**Rv1558 (F420H(2)-dependent quinone reductase Rv1558), Mycobacterium tuberculosis**

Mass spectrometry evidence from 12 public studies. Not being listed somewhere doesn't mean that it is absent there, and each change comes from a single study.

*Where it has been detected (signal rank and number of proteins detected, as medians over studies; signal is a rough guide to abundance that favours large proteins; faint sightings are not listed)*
- cultured cells | #430 of 2000 (11 studies, middle half 290 to 580)

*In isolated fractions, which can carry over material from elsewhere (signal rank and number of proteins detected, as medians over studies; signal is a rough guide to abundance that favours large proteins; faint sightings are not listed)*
- cultured cells, culture medium | #160 of 760 (2 studies, 130 to 180)

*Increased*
- culture filtrate of Mycobacterium tuberculosis clinical isolate S169 cultures; acid stress pH 4.5 vs pH 6.5: 2x (n=3)

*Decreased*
- Mycobacterium tuberculosis H37Rv cultures in Sauton's medium; zinc-limited vs zinc-replete medium: 2.6x (n=3)